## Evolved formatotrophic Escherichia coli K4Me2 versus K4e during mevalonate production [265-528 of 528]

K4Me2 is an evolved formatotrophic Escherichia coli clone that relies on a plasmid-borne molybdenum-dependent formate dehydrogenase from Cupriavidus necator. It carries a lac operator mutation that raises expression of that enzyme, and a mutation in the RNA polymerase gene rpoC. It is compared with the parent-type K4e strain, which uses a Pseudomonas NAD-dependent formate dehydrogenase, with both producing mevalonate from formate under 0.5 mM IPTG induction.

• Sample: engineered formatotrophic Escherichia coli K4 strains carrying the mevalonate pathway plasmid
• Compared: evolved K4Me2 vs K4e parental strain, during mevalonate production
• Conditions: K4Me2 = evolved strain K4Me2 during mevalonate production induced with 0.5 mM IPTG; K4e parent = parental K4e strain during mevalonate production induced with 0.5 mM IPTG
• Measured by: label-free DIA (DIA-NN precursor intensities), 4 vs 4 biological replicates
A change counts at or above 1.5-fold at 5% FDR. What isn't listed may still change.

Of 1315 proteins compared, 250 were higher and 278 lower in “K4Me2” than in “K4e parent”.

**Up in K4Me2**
Gene name	Description	Fold change	q
folP	Dihydropteroate synthase	2.5x	0.04
glnP	Glutamine transport system permease protein GlnP	2.5x	0.02
purF	Amidophosphoribosyltransferase	2.5x	0.003
ampE	Protein AmpE	2.5x	0.003
galE	UDP-glucose 4-epimerase	2.5x	0.02
fumC	Fumarate hydratase class II	2.5x	2e-05
moaC	Cyclic pyranopterin monophosphate synthase accessory protein	2.4x	0.003
ynfB	UPF0482 protein YnfB	2.4x	0.01
rihA	Pyrimidine-specific ribonucleoside hydrolase RihA	2.4x	0.03
ybiT	Uncharacterized ABC transporter ATP-binding protein YbiT	2.4x	0.01
dcrB	Protein DcrB	2.4x	1e-05
cyoA	Cytochrome bo(3) ubiquinol oxidase subunit 2	2.4x	2e-05
pheS	Phenylalanine--tRNA ligase alpha subunit	2.4x	1e-05
moaD	Molybdopterin synthase sulfur carrier subunit	2.4x	0.002
pepN	Aminopeptidase N	2.3x	2e-06
yeeN	Probable transcriptional regulatory protein YeeN	2.3x	0.009
argH	Argininosuccinate lyase	2.3x	0.0001
hrpA	ATP-dependent RNA helicase HrpA	2.3x	0.01
mipA	MltA-interacting protein	2.3x	0.01
thiI	tRNA sulfurtransferase	2.3x	0.03
folX	D-erythro-7,8-dihydroneopterin triphosphate epimerase	2.3x	0.0004
clpX	ATP-dependent Clp protease ATP-binding subunit ClpX	2.3x	0.0001
nlpA	Lipoprotein 28	2.3x	0.0001
ygfF	Uncharacterized oxidoreductase YgfF	2.3x	0.0009
rnk	Regulator of nucleoside diphosphate kinase	2.2x	0.006
yecS	Inner membrane amino-acid ABC transporter permease protein YecS	2.2x	0.04
exbB	Biopolymer transport protein ExbB	2.2x	0.01
bamD	Outer membrane protein assembly factor BamD	2.2x	0.002
acrB	Multidrug efflux pump subunit AcrB	2.2x	0.0006
dppB	Dipeptide transport system permease protein DppB	2.2x	0.001
ydbK	Probable pyruvate-flavodoxin oxidoreductase	2.2x	8e-06
sdhD	Succinate dehydrogenase hydrophobic membrane anchor subunit	2.2x	0.02
ahpF	Alkyl hydroperoxide reductase subunit F	2.2x	7e-05
ucpA	Oxidoreductase UcpA	2.2x	0.0001
usg	USG-1 protein	2.1x	0.01
nusA	Transcription termination/antitermination protein NusA	2.1x	5e-05
cycA	D-serine/D-alanine/glycine transporter	2.1x	0.01
argE	Acetylornithine deacetylase	2.1x	0.0009
metK	S-adenosylmethionine synthase	2.1x	4e-06
cyoB	Cytochrome bo(3) ubiquinol oxidase subunit 1	2.1x	5e-05
ftsZ	Cell division protein FtsZ	2.1x	3e-05
infB	Translation initiation factor IF-2	2.1x	4e-06
bamC	Outer membrane protein assembly factor BamC	2.1x	0.002
aldA	Lactaldehyde dehydrogenase	2.1x	2e-05
hemB	Delta-aminolevulinic acid dehydratase	2x	0.0006
eutL	Ethanolamine utilization protein EutL	2x	0.04
pheA	P-protein	2x	5e-05
gdhA	NADP-specific glutamate dehydrogenase	2x	2e-05
smpB	SsrA-binding protein	2x	0.005
ydjN	Uncharacterized symporter YdjN	2x	0.01
actP	Cation/acetate symporter ActP	2x	0.04
dld	D-lactate dehydrogenase	2x	8e-05
iscS	Cysteine desulfurase IscS	2x	0.0005
rsd	Regulator of sigma D	1.9x	0.006
iscU	Iron-sulfur cluster assembly scaffold protein IscU	1.9x	0.002
fabZ	3-hydroxyacyl-[acyl-carrier-protein] dehydratase FabZ	1.9x	0.0002
metE	5-methyltetrahydropteroyltriglutamate--homocysteine methyltransferase	1.9x	5e-05
hldE	Bifunctional protein HldE	1.9x	2e-05
melA	Alpha-galactosidase	1.9x	7e-05
pheT	Phenylalanine--tRNA ligase beta subunit	1.9x	0.0001
pyrB	Aspartate carbamoyltransferase catalytic chain	1.9x	2e-05
fdhE	Protein FdhE	1.9x	0.0005
ybiC	Uncharacterized oxidoreductase YbiC	1.9x	0.0007
nfsA	Oxygen-insensitive NADPH nitroreductase	1.9x	0.002
hscA	Chaperone protein HscA	1.9x	0.006
nuoG	NADH-quinone oxidoreductase subunit G	1.8x	0.0003
thrA	Bifunctional aspartokinase/homoserine dehydrogenase 1	1.8x	0.0008
yceD	Uncharacterized protein YceD	1.8x	0.01
nmpC	Putative outer membrane porin protein NmpC	1.8x	0.006
frdA	Fumarate reductase flavoprotein subunit	1.8x	0.02
argG	Argininosuccinate synthase	1.8x	0.0002
mppA	Periplasmic murein peptide-binding protein	1.8x	0.03
yejM	Inner membrane protein YejM	1.8x	0.004
mglB	D-galactose-binding periplasmic protein	1.8x	0.0009
rpoB	DNA-directed RNA polymerase subunit beta	1.8x	8e-06
pntB	NAD(P) transhydrogenase subunit beta	1.8x	4e-05
add	Adenosine deaminase	1.8x	0.03
atoB	Acetyl-CoA acetyltransferase	1.8x	0.01
dppA	Periplasmic dipeptide transport protein	1.7x	0.0001
yhbJ	UPF0042 nucleotide-binding protein YhbJ	1.7x	0.01
rho	Transcription termination factor Rho	1.7x	4e-05
moaB	Molybdenum cofactor biosynthesis protein B	1.7x	0.0003
aphA	Class B acid phosphatase	1.7x	0.02
glnA	Glutamine synthetase	1.7x	5e-05
tsx	Nucleoside-specific channel-forming protein tsx	1.7x	0.0003
hemY	Protein HemY	1.7x	0.005
sspA	Stringent starvation protein A	1.7x	0.001
nusG	Transcription termination/antitermination protein NusG	1.7x	0.001
hisJ	Histidine-binding periplasmic protein	1.7x	0.003
ERG13	Hydroxymethylglutaryl-CoA synthase	1.7x	0.02
gpr	L-glyceraldehyde 3-phosphate reductase	1.7x	4e-05
kdsA	2-dehydro-3-deoxyphosphooctonate aldolase	1.7x	0.0003
ahpC	Alkyl hydroperoxide reductase subunit C	1.7x	0.0002
galU	UTP--glucose-1-phosphate uridylyltransferase	1.7x	0.0009
pyrH	Uridylate kinase	1.7x	0.003
yfeX	Probable deferrochelatase/peroxidase YfeX	1.6x	0.04
ndk	Nucleoside diphosphate kinase	1.6x	0.002
aroC	Chorismate synthase	1.6x	0.02
ghrA	Glyoxylate/hydroxypyruvate reductase A	1.6x	0.001
fadA	3-ketoacyl-CoA thiolase	1.6x	0.02
pntA	NAD(P) transhydrogenase subunit alpha	1.6x	7e-05
lepB	Signal peptidase I	1.6x	0.007
aspA	Aspartate ammonia-lyase	1.6x	0.002
fbp	Fructose-1,6-bisphosphatase class 1	1.6x	0.03
glnQ	Glutamine transport ATP-binding protein GlnQ	1.6x	0.03
elbB	Enhancing lycopene biosynthesis protein 2	1.6x	0.03
pepA	Cytosol aminopeptidase	1.6x	0.0005
purC	Phosphoribosylaminoimidazole-succinocarboxamide synthase	1.6x	0.0004
fldA	Flavodoxin-1	1.6x	0.02
pyrI	Aspartate carbamoyltransferase regulatory chain	1.6x	0.0009
ndh	NADH dehydrogenase	1.6x	0.002
artJ	ABC transporter arginine-binding protein 1	1.6x	0.004
yjeI	Uncharacterized protein YjeI	1.6x	0.02
sodA	Superoxide dismutase	1.6x	0.02
argB	Acetylglutamate kinase	1.6x	0.005
tnaA	Tryptophanase	1.6x	0.0009
ftnA	Ferritin-1	1.6x	0.03
yajC	UPF0092 membrane protein YajC	1.5x	0.0006
rpoC	DNA-directed RNA polymerase subunit beta'	1.5x	0.0001
fnr	Fumarate and nitrate reduction regulatory protein	1.5x	0.01
nuoC	NADH-quinone oxidoreductase subunit C/D	1.5x	0.04
argS	Arginine--tRNA ligase	1.5x	0.01
Daci_0287	3-hydroxy-3-methylglutaryl coenzyme A reductase	1.5x	0.03
fur	Ferric uptake regulation protein	1.5x	0.02
eda	KHG/KDPG aldolase	1.5x	0.0009
fabF	3-oxoacyl-[acyl-carrier-protein] synthase 2	1.5x	0.006
ybhC	Putative acyl-CoA thioester hydrolase YbhC	1.5x	0.004
rimM	Ribosome maturation factor RimM	1.5x	0.03

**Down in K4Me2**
Gene	Name	Fold change	q
rluD	Ribosomal large subunit pseudouridine synthase D	2.5x	0.002
rpmE	50S ribosomal protein L31	2.5x	2e-05
ygaU	Uncharacterized protein YgaU	2.5x	3e-06
mfd	Transcription-repair-coupling factor	2.4x	0.02
gnsB	Protein GnsB	2.4x	0.01
pth	Peptidyl-tRNA hydrolase	2.4x	0.01
yajQ	UPF0234 protein YajQ	2.4x	3e-05
hslU	ATP-dependent protease ATPase subunit HslU	2.4x	2e-06
bolA	Protein BolA	2.4x	0.01
kdsD	Arabinose 5-phosphate isomerase KdsD	2.3x	0.006
frr	Ribosome-recycling factor	2.3x	8e-05
ptsH	Phosphocarrier protein HPr	2.3x	0.004
lpxB	Lipid-A-disaccharide synthase	2.3x	0.0008
rpsQ	30S ribosomal protein S17	2.3x	0.0006
yceI	Protein YceI	2.3x	0.02
rpsT	30S ribosomal protein S20	2.3x	0.0001
spy	Spheroplast protein Y	2.3x	0.01
wrbA	NAD(P)H dehydrogenase (quinone)	2.3x	8e-06
pepT	Peptidase T	2.3x	0.0002
ptsP	Phosphoenolpyruvate-protein phosphotransferase PtsP	2.3x	0.005
rapA	RNA polymerase-associated protein RapA	2.3x	0.03
avtA	Valine--pyruvate aminotransferase	2.3x	0.04
ygfB	UPF0149 protein YgfB	2.2x	0.008
pitA	Low-affinity inorganic phosphate transporter 1	2.2x	0.005
ecnB	Entericidin B	2.2x	0.002
dnaK	Chaperone protein DnaK	2.2x	1e-05
slt	Soluble lytic murein transglycosylase	2.2x	0.0006
dhaK	PTS-dependent dihydroxyacetone kinase, dihydroxyacetone-binding subunit DhaK	2.2x	0.009
yciO	Uncharacterized protein YciO	2.2x	0.0009
deoB	Phosphopentomutase	2.2x	0.0001
rpmA	50S ribosomal protein L27	2.2x	0.0007
msrA	Peptide methionine sulfoxide reductase MsrA	2.2x	0.0002
curA	NADPH-dependent curcumin reductase	2.2x	0.0003
tpiA	Triosephosphate isomerase	2.2x	0.006
ydcF	Protein YdcF	2.2x	0.01
yqjD	Uncharacterized protein YqjD	2.1x	1e-05
lsrF	Uncharacterized aldolase LsrF	2.1x	0.02
cpxR	Transcriptional regulatory protein CpxR	2.1x	3e-05
elaB	Protein ElaB	2.1x	0.0002
nadC	Nicotinate-nucleotide pyrophosphorylase [carboxylating]	2.1x	0.02
crl	Sigma factor-binding protein Crl	2.1x	0.03
yajL	Chaperone protein YajL	2.1x	0.02
gstA	Glutathione S-transferase GstA	2.1x	3e-05
rsmC	Ribosomal RNA small subunit methyltransferase C	2.1x	0.002
rob	Right origin-binding protein	2.1x	0.002
prlC	Oligopeptidase A	2.1x	4e-05
yceF	Maf-like protein YceF	2x	0.0004
glnS	Glutamine--tRNA ligase	2x	5e-05
yohF	Uncharacterized oxidoreductase YohF	2x	0.002
mnmA	tRNA-specific 2-thiouridylase MnmA	2x	0.02
rpmG	50S ribosomal protein L33	2x	0.02
hslV	ATP-dependent protease subunit HslV	2x	0.003
ldcA	Murein tetrapeptide carboxypeptidase	2x	0.04
rbsD	D-ribose pyranase	2x	0.01
livJ	Leu/Ile/Val-binding protein	2x	0.0001
fbaB	Fructose-bisphosphate aldolase class 1	2x	5e-06
rplR	50S ribosomal protein L18	2x	0.001
arcA	Aerobic respiration control protein ArcA	2x	0.0007
rnpA	Ribonuclease P protein component	2x	0.04
rplX	50S ribosomal protein L24	1.9x	0.001
poxB	Pyruvate dehydrogenase [ubiquinone]	1.9x	7e-05
pgl	6-phosphogluconolactonase	1.9x	0.0001
osmC	Peroxiredoxin OsmC	1.9x	0.0002
rraB	Regulator of ribonuclease activity B	1.9x	0.005
ppsR	Phosphoenolpyruvate synthase regulatory protein	1.9x	0.02
gcvH	Glycine cleavage system H protein	1.9x	0.004
yajO	Uncharacterized oxidoreductase YajO	1.9x	5e-05
gabD	Succinate-semialdehyde dehydrogenase	1.9x	0.0004
ybhG	UPF0194 membrane protein YbhG	1.9x	0.007
prfC	Peptide chain release factor 3	1.9x	0.003
rplV	50S ribosomal protein L22	1.9x	0.0001
ybeL	Uncharacterized protein YbeL	1.9x	0.0003
ydiJ	Uncharacterized protein YdiJ	1.8x	0.02
gsiB	Glutathione-binding protein GsiB	1.8x	0.03
ppiB	Peptidyl-prolyl cis-trans isomerase B	1.8x	0.001
crr	Glucose-specific phosphotransferase enzyme IIA component	1.8x	0.0002
yfcZ	UPF0381 protein YfcZ	1.8x	0.02
ilvI	Acetolactate synthase isozyme 3 large subunit	1.8x	0.001
cmk	Cytidylate kinase	1.8x	0.02
aldB	Aldehyde dehydrogenase B	1.8x	0.0001
rpiA	Ribose-5-phosphate isomerase A	1.8x	0.0004
panB	3-methyl-2-oxobutanoate hydroxymethyltransferase	1.8x	0.02
grpE	Protein GrpE	1.8x	9e-05
panC	Pantothenate synthetase	1.8x	3e-05
uspA	Universal stress protein A	1.8x	0.0001
rpmB	50S ribosomal protein L28	1.8x	0.0005
mscS	Small-conductance mechanosensitive channel	1.8x	0.0006
cspC	Cold shock-like protein CspC	1.8x	0.03
cdd	Cytidine deaminase	1.8x	0.002
yiaF	Uncharacterized protein YiaF	1.7x	0.0002
trxA	Thioredoxin-1	1.7x	0.01
ydbC	Putative oxidoreductase YdbC	1.7x	0.04
rplY	50S ribosomal protein L25	1.7x	0.008
yhjJ	Protein YhjJ	1.7x	0.008
lolB	Outer-membrane lipoprotein LolB	1.7x	0.001
rpsP	30S ribosomal protein S16	1.7x	0.002
cspE	Cold shock-like protein CspE	1.7x	0.02
gcd	Quinoprotein glucose dehydrogenase	1.7x	0.002
yqiC	Uncharacterized protein YqiC	1.7x	0.006
hslO	33 kDa chaperonin	1.7x	0.002
htpG	Chaperone protein HtpG	1.7x	0.0001
deoA	Thymidine phosphorylase	1.7x	0.004
corA	Magnesium transport protein CorA	1.7x	0.001
cysP	Thiosulfate-binding protein	1.7x	0.0007
infA	Translation initiation factor IF-1	1.7x	0.03
grcA	Autonomous glycyl radical cofactor	1.7x	0.01
rpmC	50S ribosomal protein L29	1.7x	0.001
ptsN	Nitrogen regulatory protein	1.7x	0.02
ybbN	Uncharacterized protein YbbN	1.6x	0.002
adhE	Aldehyde-alcohol dehydrogenase	1.6x	4e-05
rpsN	30S ribosomal protein S14	1.6x	0.003
ymdB	O-acetyl-ADP-ribose deacetylase	1.6x	0.02
rplF	50S ribosomal protein L6	1.6x	0.002
rpsU	30S ribosomal protein S21	1.6x	0.003
ycfD	50S ribosomal protein L16 arginine hydroxylase	1.6x	0.002
rmlA1	Glucose-1-phosphate thymidylyltransferase 1	1.6x	0.0004
nfi	Endonuclease V	1.6x	0.04
gpsA	Glycerol-3-phosphate dehydrogenase	1.6x	0.03
acpP	Acyl carrier protein	1.6x	0.006
ygiN	Probable quinol monooxygenase YgiN	1.6x	0.008
artI	Putative ABC transporter arginine-binding protein 2	1.6x	0.01
mlaC	Probable phospholipid-binding protein MlaC	1.6x	0.002
xthA	Exodeoxyribonuclease III	1.6x	0.006
rplO	50S ribosomal protein L15	1.6x	0.0005
yeeX	UPF0265 protein YeeX	1.6x	0.0004
gpmA	2,3-bisphosphoglycerate-dependent phosphoglycerate mutase	1.6x	7e-05
ybgK	Uncharacterized protein YbgK	1.6x	0.04
yrdA	Protein YrdA	1.6x	0.01
rplM	50S ribosomal protein L13	1.5x	0.003
yggX	Probable Fe(2+)-trafficking protein	1.5x	0.04
ihfA	Integration host factor subunit alpha	1.5x	0.001
yecA	Uncharacterized protein YecA	1.5x	0.02
ydcL	Uncharacterized lipoprotein YdcL	1.5x	0.006
iciA	Chromosome initiation inhibitor	1.5x	0.04
ppa	Inorganic pyrophosphatase	1.5x	0.001
rpsJ	30S ribosomal protein S10	1.5x	0.003